**Rattus norvegicus Tp53rka (non-specific serine/threonine protein kinase)**

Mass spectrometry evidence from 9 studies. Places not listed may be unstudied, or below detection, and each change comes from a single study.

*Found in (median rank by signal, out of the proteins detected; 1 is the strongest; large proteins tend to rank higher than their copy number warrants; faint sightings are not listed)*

* frontal cortex; #1600 of 4800 (1 study)
* lung; #2400 of 7600 (2 studies, 2100 to 2600)
* liver; #2100 of 3500 (1 study)
* kidney; #3200 of 6500 (2 studies, 2500 to 3800)
* cerebellum molecular layer; #3100 of 5100 (1 study)
* testis; #3300 of 5600 (1 study)
* NR8383 cells; #3700 of 6000 (1 study)
* hippocampus; #4600 of 8500 (2 studies, 4000 to 5200)